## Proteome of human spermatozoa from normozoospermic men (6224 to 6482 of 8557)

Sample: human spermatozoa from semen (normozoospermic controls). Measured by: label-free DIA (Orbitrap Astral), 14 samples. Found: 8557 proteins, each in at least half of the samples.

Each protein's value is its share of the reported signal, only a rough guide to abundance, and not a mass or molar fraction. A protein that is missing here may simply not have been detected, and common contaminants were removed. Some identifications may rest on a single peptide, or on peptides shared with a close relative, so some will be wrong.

ANKHD1 (Ankyrin repeat and KH domain-containing protein 1): 7 ppm; PRPF31 (U4/U6 small nuclear ribonucleoprotein Prp31): 7 ppm; HSPBAP1 (HSPB1-associated protein 1): 7 ppm, found in 13 of 14; C4A (Complement C4-A): 7 ppm; WSCD1 (Sialate:O-sulfotransferase 1): 7 ppm, found in 13 of 14; LIAS (Lipoyl synthase, mitochondrial): 7 ppm, found in 13 of 14; COL4A2 (Collagen alpha-2(IV) chain): 7 ppm; SETDB1 (Histone-lysine N-methyltransferase SETDB1): 7 ppm; MON1A (Vacuolar fusion protein MON1 homolog A): 7 ppm; ULK4 (Serine/threonine-protein kinase ULK4): 7 ppm; VANGL1 (Vang-like protein 1): 7 ppm; SCGB1D2 (Secretoglobin family 1D member 2): 7 ppm; PLCG1 (1-phosphatidylinositol 4,5-bisphosphate phosphodiesterase gamma-1): 7 ppm; FKBP6 (Inactive peptidyl-prolyl cis-trans isomerase FKBP6): 7 ppm, found in 13 of 14; MEMO1 (Protein MEMO1): 7 ppm.
NOL9 (Polynucleotide 5'-hydroxyl-kinase NOL9): 7 ppm; GOLGB1 (Golgin subfamily B member 1): 7 ppm; GKAP1 (G kinase-anchoring protein 1): 7 ppm, found in 11 of 14; TMEM35B (Transmembrane protein 35B): 7 ppm; PATE4 (Prostate and testis expressed protein 4): 7 ppm, found in 11 of 14; WWOX (WW domain-containing oxidoreductase): 7 ppm; TIAL1 (Nucleolysin TIAR): 7 ppm; PYCR2 (Pyrroline-5-carboxylate reductase 2): 7 ppm; QRSL1 (Glutamyl-tRNA(Gln) amidotransferase subunit A, mitochondrial): 7 ppm; PP2D1 (Protein phosphatase 2C-like domain-containing protein 1): 7 ppm; MRTFB (Myocardin-related transcription factor B): 7 ppm; SERPINB9 (Serpin B9): 7 ppm; HSD17B6 (17-beta-hydroxysteroid dehydrogenase type 6): 7 ppm, found in 13 of 14; RNF11 (RING finger protein 11): 6.9 ppm; INHBB (Inhibin beta B chain): 6.9 ppm.
SCAP (Sterol regulatory element-binding protein cleavage-activating protein): 6.9 ppm; NSUN4 (5-cytosine rRNA methyltransferase NSUN4): 6.9 ppm; NCOA5 (Nuclear receptor coactivator 5): 6.9 ppm, found in 13 of 14; PGLYRP2 (N-acetylmuramoyl-L-alanine amidase): 6.9 ppm; CBX3 (Chromobox protein homolog 3): 6.9 ppm; KATNIP (Katanin-interacting protein): 6.9 ppm; COL21A1 (Collagen alpha-1(XXI) chain): 6.9 ppm, found in 13 of 14; SEMA4B (Semaphorin-4B): 6.9 ppm, found in 13 of 14; BLOC1S2 (Biogenesis of lysosome-related organelles complex 1 subunit 2): 6.9 ppm; WNK3 (Serine/threonine-protein kinase WNK3): 6.9 ppm; ZBTB26 (Zinc finger and BTB domain-containing protein 26): 6.9 ppm; C4orf33 (UPF0462 protein C4orf33): 6.9 ppm, found in 11 of 14; DCST2 (DC-STAMP domain-containing protein 2): 6.9 ppm; BRD4 (Bromodomain-containing protein 4): 6.9 ppm, found in 13 of 14; RPS6KB2 (Ribosomal protein S6 kinase beta-2): 6.9 ppm, found in 13 of 14.
MACROD2 (ADP-ribose glycohydrolase MACROD2): 6.9 ppm; SF3A1 (Splicing factor 3A subunit 1): 6.9 ppm; KHDRBS3 (KH domain-containing, RNA-binding, signal transduction-associated protein 3): 6.9 ppm; LUC7L (Putative RNA-binding protein Luc7-like 1): 6.9 ppm; POLR2L (DNA-directed RNA polymerases I, II, and III subunit RPABC5): 6.9 ppm, found in 12 of 14; KLHDC3 (Kelch domain-containing protein 3): 6.9 ppm; AMBP (Protein AMBP): 6.9 ppm, found in 13 of 14; PAXX (Protein PAXX): 6.9 ppm; TOPBP1 (DNA topoisomerase 2-binding protein 1): 6.9 ppm, found in 9 of 14; MTMR3 (Phosphatidylinositol-3,5-bisphosphate 3-phosphatase MTMR3): 6.9 ppm; MYH1/MYH8/MYH2 (Myosin-1): 6.8 ppm, found in 11 of 14; EPN3 (Epsin-3): 6.8 ppm; CHST11 (Carbohydrate sulfotransferase 11): 6.8 ppm; AS3MT (Arsenite methyltransferase): 6.8 ppm; SLC9A6 (Sodium/hydrogen exchanger 6): 6.8 ppm.
CEP97 (Centrosomal protein of 97 kDa): 6.8 ppm, found in 13 of 14; TMEM45A (Transmembrane protein 45A): 6.8 ppm, found in 12 of 14; FHIT (Bis(5'-adenosyl)-triphosphatase): 6.8 ppm; TBXAS1 (Thromboxane-A synthase): 6.8 ppm; ARHGAP12 (Rho GTPase-activating protein 12): 6.8 ppm; TIMMDC1 (Complex I assembly factor TIMMDC1, mitochondrial): 6.8 ppm; P3H1 (Prolyl 3-hydroxylase 1): 6.8 ppm; TIMM21 (Mitochondrial import inner membrane translocase subunit Tim21): 6.8 ppm, found in 13 of 14; ZDHHC17 (Palmitoyltransferase ZDHHC17): 6.8 ppm; CTC1 (CST complex subunit CTC1): 6.8 ppm; MX2 (Interferon-induced GTP-binding protein Mx2): 6.8 ppm, found in 13 of 14; ASZ1 (Ankyrin repeat, SAM and basic leucine zipper domain-containing protein 1): 6.8 ppm; SLC37A2 (Glucose-6-phosphate exchanger SLC37A2): 6.8 ppm, found in 10 of 14; DNAAF10 (Dynein axonemal assembly factor 10): 6.8 ppm; CNN3 (Calponin-3): 6.8 ppm, found in 13 of 14.
CBX1 (Chromobox protein homolog 1): 6.8 ppm; ANKRD27 (Ankyrin repeat domain-containing protein 27): 6.8 ppm; WLS (Protein wntless homolog): 6.8 ppm; ARMC9 (LisH domain-containing protein ARMC9): 6.8 ppm; TFIP11 (Tuftelin-interacting protein 11): 6.8 ppm; CFAP418 (Cilia- and flagella-associated protein 418): 6.8 ppm; MFSD11 (UNC93-like protein MFSD11): 6.8 ppm; ERICH6B (Glutamate-rich protein 6B): 6.7 ppm; EBAG9 (Receptor-binding cancer antigen expressed on SiSo cells): 6.7 ppm, found in 10 of 14; PRKCE (Protein kinase C epsilon type): 6.7 ppm, found in 12 of 14; CES4A (Carboxylesterase 4A): 6.7 ppm, found in 13 of 14; DDX46 (Probable ATP-dependent RNA helicase DDX46): 6.7 ppm; CCN5 (CCN family member 5): 6.7 ppm; UHMK1 (Serine/threonine-protein kinase Kist): 6.7 ppm; SLC35A2 (UDP-galactose translocator): 6.7 ppm, found in 11 of 14.
COQ9 (Ubiquinone biosynthesis protein COQ9, mitochondrial): 6.7 ppm; TAF7 (Transcription initiation factor TFIID subunit 7): 6.7 ppm, found in 12 of 14; DEK (Protein DEK): 6.7 ppm, found in 13 of 14; GNG2 (Guanine nucleotide-binding protein G(I)/G(S)/G(O) subunit gamma-2): 6.7 ppm; PRM3 (Protamine-3): 6.7 ppm, found in 9 of 14; AIF1L (Allograft inflammatory factor 1-like): 6.7 ppm; TRPM6 (Transient receptor potential cation channel subfamily M member 6): 6.7 ppm, found in 12 of 14; ABCB10 (ATP-binding cassette sub-family B member 10, mitochondrial): 6.7 ppm; RERE (Arginine-glutamic acid dipeptide repeats protein): 6.7 ppm, found in 12 of 14; FXYD3 (FXYD domain-containing ion transport regulator 3): 6.7 ppm, found in 13 of 14; STK10 (Serine/threonine-protein kinase 10): 6.7 ppm; PDGFC (Platelet-derived growth factor C): 6.7 ppm; CYTH1 (Cytohesin-1): 6.7 ppm; EXOSC7 (Exosome complex component RRP42): 6.7 ppm; DDX53 (Probable ATP-dependent RNA helicase DDX53): 6.7 ppm, found in 13 of 14.
ARHGAP28 (Rho GTPase-activating protein 28): 6.7 ppm, found in 13 of 14; DDX25 (ATP-dependent RNA helicase DDX25): 6.7 ppm; TEX2 (Testis-expressed protein 2): 6.7 ppm; CDH5 (Cadherin-5): 6.7 ppm; EXTL2 (Exostosin-like 2): 6.7 ppm; TRAPPC6A (Trafficking protein particle complex subunit 6A): 6.7 ppm; HLA-E (HLA class I histocompatibility antigen, alpha chain E): 6.7 ppm; OPHN1 (Oligophrenin-1): 6.7 ppm; AVEN (Cell death regulator Aven): 6.6 ppm; BPIFB1 (BPI fold-containing family B member 1): 6.6 ppm; NCCRP1 (F-box only protein 50): 6.6 ppm, found in 13 of 14; TTPAL (Alpha-tocopherol transfer protein-like): 6.6 ppm; ENPP5 (Ectonucleotide pyrophosphatase/phosphodiesterase family member 5): 6.6 ppm; GNB1L (Guanine nucleotide-binding protein subunit beta-like protein 1): 6.6 ppm; CEL (Bile salt-activated lipase): 6.6 ppm, found in 13 of 14.
BCAM (Basal cell adhesion molecule): 6.6 ppm; PUS1 (Pseudouridylate synthase 1 homolog): 6.6 ppm; PEX6 (Peroxisomal ATPase PEX6): 6.6 ppm; BCAS2 (Pre-mRNA-splicing factor SPF27): 6.6 ppm; ABI1 (Abl interactor 1): 6.6 ppm; XYLT2 (Xylosyltransferase 2): 6.6 ppm; SMIM24 (Small integral membrane protein 24): 6.6 ppm; BIN1 (Myc box-dependent-interacting protein 1): 6.6 ppm; WDR24 (GATOR2 complex protein WDR24): 6.6 ppm; PPP1R9B (Neurabin-2): 6.6 ppm; SSH2 (Protein phosphatase Slingshot homolog 2): 6.6 ppm; TOP1 (DNA topoisomerase 1): 6.6 ppm; HABP2 (Factor VII-activating protease): 6.6 ppm, found in 13 of 14; TACSTD2 (Tumor-associated calcium signal transducer 2): 6.5 ppm; CPSF1 (Cleavage and polyadenylation specificity factor subunit 1): 6.5 ppm.
ST3GAL6 (Type 2 lactosamine alpha-2,3-sialyltransferase): 6.5 ppm, found in 13 of 14; EIF4E2 (Eukaryotic translation initiation factor 4E type 2): 6.5 ppm; KNG1 (Kininogen-1): 6.5 ppm; WWP2 (NEDD4-like E3 ubiquitin-protein ligase WWP2): 6.5 ppm; ZC3H7A (Zinc finger CCCH domain-containing protein 7A): 6.5 ppm; SCML1 (Sex comb on midleg-like protein 1): 6.5 ppm; BBS12 (Chaperonin-containing T-complex member BBS12): 6.5 ppm, found in 13 of 14; THNSL2 (Threonine synthase-like 2): 6.5 ppm, found in 11 of 14; EPS8 (Epidermal growth factor receptor kinase substrate 8): 6.5 ppm; TRAF3IP2 (E3 ubiquitin ligase TRAF3IP2): 6.5 ppm; MAPKAP1 (Target of rapamycin complex 2 subunit MAPKAP1): 6.5 ppm; FAM234B (Protein FAM234B): 6.5 ppm; ANAPC5 (Anaphase-promoting complex subunit 5): 6.5 ppm; NUBPL (Iron-sulfur cluster transfer protein NUBPL): 6.5 ppm, found in 12 of 14; ASF1A (Histone chaperone ASF1A): 6.5 ppm, found in 13 of 14.
CCDC92 (Coiled-coil domain-containing protein 92): 6.5 ppm, found in 12 of 14; HDAC2 (Histone deacetylase 2): 6.5 ppm; SDC2 (Syndecan-2): 6.5 ppm; SEPTIN3 (Neuronal-specific septin-3): 6.5 ppm, found in 13 of 14; C20orf144 (Uncharacterized protein C20orf144): 6.5 ppm; YTHDC1 (YTH domain-containing protein 1): 6.5 ppm; KCTD7 (BTB/POZ domain-containing protein KCTD7): 6.5 ppm; FKBP1A (Peptidyl-prolyl cis-trans isomerase FKBP1A): 6.5 ppm; C9orf57 (Uncharacterized protein C9orf57): 6.5 ppm; TECPR2 (Tectonin beta-propeller repeat-containing protein 2): 6.5 ppm; BACE2 (Beta-secretase 2): 6.4 ppm, found in 13 of 14; SARNP (SAP domain-containing ribonucleoprotein): 6.4 ppm, found in 13 of 14; CYB5D2 (Neuferricin): 6.4 ppm, found in 12 of 14; GRIP1 (Glutamate receptor-interacting protein 1): 6.4 ppm, found in 13 of 14; CLIC6 (Chloride intracellular channel protein 6): 6.4 ppm.
TLCD3B (Ceramide synthase): 6.4 ppm, found in 13 of 14; PROM1 (Prominin-1): 6.4 ppm; PTP4A1 (Protein tyrosine phosphatase type IVA 1): 6.4 ppm; ANAPC4 (Anaphase-promoting complex subunit 4): 6.4 ppm; BPI (Bactericidal permeability-increasing protein): 6.4 ppm, found in 13 of 14; SPG21 (Maspardin): 6.4 ppm; SLC7A7 (Y+L amino acid transporter 1): 6.4 ppm; WDR43 (WD repeat-containing protein 43): 6.4 ppm; REXO1 (RNA exonuclease 1 homolog): 6.4 ppm, found in 13 of 14; LGALS9 (Galectin-9): 6.4 ppm, found in 13 of 14; ARFIP2 (Arfaptin-2): 6.4 ppm; ATG4C (Cysteine protease ATG4C): 6.4 ppm; PPP2R5B (Serine/threonine-protein phosphatase 2A 56 kDa regulatory subunit beta isoform): 6.4 ppm, found in 13 of 14; RWDD2B (RWD domain-containing protein 2B): 6.4 ppm; DR1 (Protein Dr1): 6.4 ppm, found in 13 of 14.
AGTPBP1 (Cytosolic carboxypeptidase 1): 6.4 ppm; CFB (Complement factor B): 6.4 ppm; TARBP1 (tRNA (guanosine(18)-2'-O)-methyltransferase TARBP1): 6.4 ppm; RAB3A (Ras-related protein Rab-3A): 6.4 ppm; ERCC2 (General transcription and DNA repair factor IIH helicase subunit XPD): 6.4 ppm; CES1 (Liver carboxylesterase 1): 6.4 ppm; P2RX3 (P2X purinoceptor 3): 6.3 ppm; CTNNBL1 (Beta-catenin-like protein 1): 6.3 ppm; CDK4 (Cyclin-dependent kinase 4): 6.3 ppm; ZC3HAV1L (Zinc finger CCCH-type antiviral protein 1-like): 6.3 ppm; ELOVL7 (Very long chain fatty acid elongase 7): 6.3 ppm, found in 12 of 14; DVL2 (Segment polarity protein dishevelled homolog DVL-2): 6.3 ppm; SMDT1 (Essential MCU regulator, mitochondrial): 6.3 ppm, found in 13 of 14; IKBIP (Inhibitor of nuclear factor kappa-B kinase-interacting protein): 6.3 ppm, found in 13 of 14; PATL1 (Protein PAT1 homolog 1): 6.3 ppm.
C16orf78 (Uncharacterized protein C16orf78): 6.3 ppm; TRIM68 (E3 ubiquitin-protein ligase TRIM68): 6.3 ppm; STAT4 (Signal transducer and activator of transcription 4): 6.3 ppm; NID2 (Nidogen-2): 6.3 ppm; KNTC1 (Kinetochore-associated protein 1): 6.3 ppm; SPG11 (Spatacsin): 6.3 ppm; REEP4 (Receptor expression-enhancing protein 4): 6.3 ppm; SLC27A3 (Long-chain fatty acid transport protein 3): 6.3 ppm; NARF (Nuclear prelamin A recognition factor): 6.3 ppm; PTPN3 (Tyrosine-protein phosphatase non-receptor type 3): 6.3 ppm; HSD17B7 (3-keto-steroid reductase/17-beta-hydroxysteroid dehydrogenase 7): 6.3 ppm, found in 13 of 14; LASP1 (LIM and SH3 domain protein 1): 6.3 ppm; RFC2 (Replication factor C subunit 2): 6.3 ppm; NDNF (Protein NDNF): 6.3 ppm; PIGB (GPI alpha-1,2-mannosyltransferase 3): 6.3 ppm, found in 13 of 14.
AZI2 (5-azacytidine-induced protein 2): 6.3 ppm; TMEM95 (Sperm-egg fusion protein TMEM95): 6.3 ppm; WEE1 (Wee1-like protein kinase): 6.3 ppm, found in 12 of 14; TBC1D14 (TBC1 domain family member 14): 6.3 ppm; FCAR (Immunoglobulin alpha Fc receptor): 6.3 ppm, found in 10 of 14; RAP1GAP2 (Rap1 GTPase-activating protein 2): 6.3 ppm, found in 13 of 14; AP3M2 (AP-3 complex subunit mu-2): 6.3 ppm; CAND2 (Cullin-associated NEDD8-dissociated protein 2): 6.3 ppm; RNF214 (RING finger protein 214): 6.3 ppm; CXADR (Coxsackievirus and adenovirus receptor): 6.3 ppm; TMEM259 (Membralin): 6.3 ppm, found in 12 of 14; C13orf46 (Uncharacterized protein C13orf46): 6.2 ppm; QTRT2 (Queuine tRNA-ribosyltransferase accessory subunit 2): 6.2 ppm; XYLT1 (Xylosyltransferase 1): 6.2 ppm, found in 13 of 14; USP13 (Ubiquitin carboxyl-terminal hydrolase 13): 6.2 ppm, found in 12 of 14.
FARP1 (FERM, ARHGEF and pleckstrin domain-containing protein 1): 6.2 ppm; TBL1XR1 (F-box-like/WD repeat-containing protein TBL1XR1): 6.2 ppm; RFNG (Beta-1,3-N-acetylglucosaminyltransferase radical fringe): 6.2 ppm, found in 13 of 14; FBXO30 (F-box only protein 30): 6.2 ppm; KLHL26 (Kelch-like protein 26): 6.2 ppm; SMYD2 (N-lysine methyltransferase SMYD2): 6.2 ppm, found in 13 of 14; MFSD3 (Major facilitator superfamily domain-containing protein 3): 6.2 ppm, found in 13 of 14; IFIT2 (Interferon-induced protein with tetratricopeptide repeats 2): 6.2 ppm; DVL3 (Segment polarity protein dishevelled homolog DVL-3): 6.2 ppm; HEMGN (Hemogen): 6.2 ppm; BLTP2 (Bridge-like lipid transfer protein family member 2): 6.2 ppm; SNRNP40 (U5 small nuclear ribonucleoprotein 40 kDa protein): 6.2 ppm, found in 13 of 14; ALPG (Alkaline phosphatase, germ cell type): 6.2 ppm; SLC44A1 (Choline transporter-like protein 1): 6.2 ppm; CXCL12 (Stromal cell-derived factor 1): 6.2 ppm, found in 11 of 14.
PLCB1 (1-phosphatidylinositol 4,5-bisphosphate phosphodiesterase beta-1): 6.2 ppm; ZER1 (Protein zer-1 homolog): 6.2 ppm; C2orf76 (UPF0538 protein C2orf76): 6.2 ppm; DECR2 (Peroxisomal 2,4-dienoyl-CoA reductase [(3E)-enoyl-CoA-producing]): 6.2 ppm, found in 13 of 14; RBM4B (RNA-binding protein 4B): 6.2 ppm; IGHMBP2 (DNA-binding protein SMUBP-2): 6.2 ppm; MOCS1 (Molybdenum cofactor biosynthesis protein 1): 6.2 ppm, found in 13 of 14; MED29 (Mediator of RNA polymerase II transcription subunit 29): 6.2 ppm, found in 12 of 14; TP53RK (EKC/KEOPS complex subunit TP53RK): 6.2 ppm, found in 13 of 14; SPATA6L (Spermatogenesis associated 6-like protein): 6.2 ppm, found in 13 of 14; ZMYND15 (Zinc finger MYND domain-containing protein 15): 6.2 ppm; CCDC80 (Coiled-coil domain-containing protein 80): 6.2 ppm; SPAST (Spastin): 6.2 ppm, found in 13 of 14; DENND6B (Protein DENND6B): 6.2 ppm; VAV1 (Proto-oncogene vav): 6.2 ppm.
GLT1D1 (Glycosyltransferase 1 domain-containing protein 1): 6.2 ppm; CNTLN (Centlein): 6.2 ppm, found in 13 of 14; SIKE1 (Suppressor of IKBKE 1): 6.1 ppm; C1orf43 (Protein C1orf43): 6.1 ppm, found in 13 of 14.